Title: Labeo rohita ROHU_029365 Glutaredoxin-1

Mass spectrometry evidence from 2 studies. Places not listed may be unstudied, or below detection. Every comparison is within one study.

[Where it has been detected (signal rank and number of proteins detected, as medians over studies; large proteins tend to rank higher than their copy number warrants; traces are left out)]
kidney (Labeo rohita with Edwardsiella tarda); #400 of 660 (1 study)
kidney; #500 of 820 (1 study)
intestine; #1000 of 2000 (1 study)